Adcy7 Adenylate cyclase type 7 in Mus musculus

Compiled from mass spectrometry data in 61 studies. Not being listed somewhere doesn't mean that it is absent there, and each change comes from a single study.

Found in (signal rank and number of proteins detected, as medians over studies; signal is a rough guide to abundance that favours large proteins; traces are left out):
  visceral adipose tissue: no. 2900 of 8700 (1 study)
  striatum: no. 2900 of 7800 (1 study)
  naive CD4+ T cells: no. 2200 of 4500 (1 study)
  liver-recruited macrophages: no. 2300 of 4600 (1 study)
  alveolar macrophages: no. 2200 of 4000 (1 study)
  subcutaneous adipose tissue: no. 3200 of 8700 (1 study)
  cultured microglia: no. 3200 of 7000 (1 study)
  embryonic fibroblasts: no. 3700 of 8900 (2 studies, 1100 to 6300)
  C2C12 myotubes: no. 2900 of 5300 (2 studies, 2000 to 3800)
  cortical GFP-negative cells: no. 2700 of 4700 (1 study)
  MutuDC cells: no. 3200 of 6400 (1 study)
  immortalized bone marrow-derived macrophages: no. 2900 of 5100 (1 study)
  bone marrow inflammatory monocytes: no. 3400 of 6700 (1 study)
  preosteoclasts: no. 3200 of 5600 (1 study)
  spinal cord macrophages: no. 3900 of 8400 (1 study)
  bone marrow-derived macrophages: no. 3500 of 6300 (6 studies, 2700 to 4200)
  thoracic aorta: no. 4000 of 7900 (1 study)
  CD8 T cells: no. 3700 of 6600 (3 studies, 2500 to 4800)
  blood progenitor cells: no. 4200 of 8300 (1 study)
  spleen: no. 4200 of 8300 (1 study)
  microglia: no. 4000 of 7400 (3 studies, 3800 to 5800)
  IMG microglial cells: no. 4100 of 7700 (2 studies, 3400 to 4700)
  B cells: no. 4000 of 7100 (2 studies, 3600 to 4500)
  RAW264.7 cells: no. 3800 of 5700 (2 studies, 3600 to 4000)
  C2C12 cells: no. 3900 of 6100 (2 studies, 3300 to 4600)
  Th17 cells: no. 4000 of 6000 (1 study)
  Th2 cells: no. 4300 of 7200 (2 studies, 4000 to 4600)
  J774A.1 cells: no. 4000 of 5900 (1 study)
  gonadal white adipocytes: no. 4800 of 7600 (1 study)
  CD4+ T cells: no. 4700 of 7400 (2 studies, 4700 to 4800)
  mast cells: no. 4500 of 6600 (1 study)
  cytotoxic T cells: no. 4600 of 6800 (3 studies, 4100 to 4600)
  fibroblasts: no. 5400 of 7900 (1 study)

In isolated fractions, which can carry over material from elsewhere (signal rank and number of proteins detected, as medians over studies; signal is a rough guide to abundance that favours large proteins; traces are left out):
  M1 myeloid leukemia cells, cell surface: no. 110 of 800 (1 study)
  bone marrow-derived macrophages, phagosomes: no. 620 of 2100 (1 study)
  T-cell blasts, T-cell immunological synaptosomes: no. 830 of 3300 (1 study)

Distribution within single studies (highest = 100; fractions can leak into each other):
  cultured microglia 100, BV-2 cells 14, microglia 5
  fractions of 4T1 cells: small extracellular vesicles 100, large extracellular vesicles 50, motile vesicles 39, blebbisomes 39, down to 2800 g pellet 31

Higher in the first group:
  MYCi361 vs untreated, both activated — primary B cells from mouse lymph nodes — 2.7-fold (n=3)
  Igf2 GGCT motif deletion vs wild type — C2C12 mouse myoblast cell lysates — 1.9-fold
  bleomycin-induced fibrosis at day 28 vs healthy day 0 — lung tissue of mice — 1.7-fold (n=4)
  IL-4 vs untreated — cultured primary mouse mast cells — 1.6-fold (n=4)
  IgE and IL-4 vs untreated — cultured primary mouse mast cells — 2-fold (n=4)
  IL-4 and IL-33 vs untreated — cultured primary mouse mast cells — 2.5-fold (n=4)
  IgE, IL-4 and IL-33 vs untreated — cultured primary mouse mast cells — 2.6-fold (n=4)

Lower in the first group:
  LPS + IL-4 stimulation vs naive — primary B cells from mouse lymph nodes, activated in culture — 7.6-fold (n=3)
  activated vs naive — primary B cells from mouse lymph nodes — 5.4-fold (n=3)
  LPS and IL-4 (24 h) vs naive — CD19+ B cells sorted from lymph nodes of adult C57BL/6 mice — 2.2-fold (n=3)
  TLR9 ligand added vs none, in wild-type B cells stimulated with anti-IgM and anti-CD40 — splenic CD23+ B cells from mice, purified and stimulated in vitro — 1.4-fold (n=4)
  TLR9 ligand added vs none, in Rock1 knockout B cells stimulated with anti-IgM and anti-CD40 — splenic CD23+ B cells from mice, purified and stimulated in vitro — 1.3-fold (n=4)
  anti-CD40 + IL-4 (40 h) vs naive — B cells purified from lymph nodes of adult C57BL/6 mice — 2.1-fold (n=3)
  anti-IgM + anti-CD40 (40 h) vs naive — B cells purified from lymph nodes of adult C57BL/6 mice — 2.7-fold (n=3)
  anti-IgM + anti-CD40 + IL-4 (40 h) vs naive — B cells purified from lymph nodes of adult C57BL/6 mice — 3.8-fold (n=3)
  anti-IgM + IL-4 (40 h) vs naive — B cells purified from lymph nodes of adult C57BL/6 mice — 2-fold (n=3)
  CD3/CD28 activation for 24 h vs non-stimulated, empty vector — primary CD4+ T cells from mice transduced with an empty vector — 1.8-fold (n=4)
  CD3/CD28 stimulation for 48 h vs not stimulated, Foxk1 knockout — CD8+ T cells from wild-type mice — 2.1-fold (n=4)
  LPS (24 h) vs untreated, in wild type cells — immortalized adult-derived mouse microglial (IMG) cells — 1.8-fold (n=3)
  LPS (24 h) vs untreated, in Kdm5b knockout cells — immortalized adult-derived mouse microglial (IMG) cells — 1.7-fold (n=3)
  Slc6a6 (TauT) knockout vs wild type — Lin-negative leukemia stem cells sorted from spleens of leukemic mice — 1.6-fold (n=5)
  CpG vs mock — MutuDC dendritic cell line from mouse — 2.6-fold (n=3)
  smooth muscle-specific LRP1 knockout vs wild type — superior mesenteric artery of 14-week-old mice — quantified only in wild type (n=4)

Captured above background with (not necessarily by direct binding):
  APEX2-CDK3 proximity labeling vs control AAV — biotin-phenol proximity-labeled streptavidin pull-downs from AAV-infected primary mouse cortical neurons — quantified only in APEX2-CDK3 (n=3)
  hydroxylamine-treated vs no-hydroxylamine control, untreated cells — acyl-biotin exchange pull-downs from immortalized mouse bone marrow-derived macrophages — quantified only in untreated HA+ (n=3)
  hydroxylamine-treated vs no-hydroxylamine control, LPS-stimulated cells — acyl-biotin exchange pull-downs from immortalized mouse bone marrow-derived macrophages — quantified only in LPS HA+ (n=3)

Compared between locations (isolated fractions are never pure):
  MoVes vs small EVs — extracellular vesicles from mouse 4T1 breast cancer cells — 2.2-fold lower (n=3)
  sorted mast cells vs total peritoneal exudate cells — Mus musculus — 4.8-fold higher (n=6)
  TIS vs parental cell lysate — Mus musculus T-cell blasts — 31-fold higher (n=3)
  exosomes vs parental cell lysate — Mus musculus T-cell blasts — 15-fold higher (n=3)

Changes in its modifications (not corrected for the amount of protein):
  T513 and/or S516 phosphorylation (P51829): JAK2 V617F vs wild-type JAK2, both untreated — mouse Ba/F3 pro-B cells expressing JAK2 — quantified only in WT untreated (n=4)
  Y911 phosphotyrosine (P51829): Fgfr2 lacking exon 18 vs full-length Fgfr2 — mouse NMuMG mammary epithelial cells stably expressing the indicated construct — quantified only in Fgfr2-dE18 (n=3)